Title: Arabidopsis thaliana HSP23.5 23.5 kDa heat shock protein, mitochondrial

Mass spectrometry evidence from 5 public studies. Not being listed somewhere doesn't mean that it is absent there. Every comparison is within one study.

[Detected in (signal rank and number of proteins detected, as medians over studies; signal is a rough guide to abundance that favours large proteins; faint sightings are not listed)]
- seedling; #3000 of 6100 (1 study)

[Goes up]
- ciaf1-1 mutant vs wild type Col-0 [leaves of mature rosette of Arabidopsis thaliana]: 1.8x (n=2)
- gun1-101 clpc1 double mutant (20 days) vs wild type (11 days) [seedlings of Arabidopsis thaliana Col-0]: quantified only in gun1 clpc1 double (n=3)
- heat acclimation (37 °C, 4.5 h) vs control 22 °C, rof1 rof2 double mutant [rof1 rof2 double mutant Arabidopsis thaliana seedlings]: quantified only in double heat (n=3)
- nitrogen starvation vs control with nitrogen, in atg5 knockout [Arabidopsis thaliana plants]: 3.7x (n=4)
- nitrogen starvation vs control with nitrogen, in atg7 knockout [Arabidopsis thaliana plants]: 3.3x (n=4)

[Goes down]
- carbon starvation vs control with carbon, in atg7 knockout [Arabidopsis thaliana plants]: quantified only in atg7 control (n=4)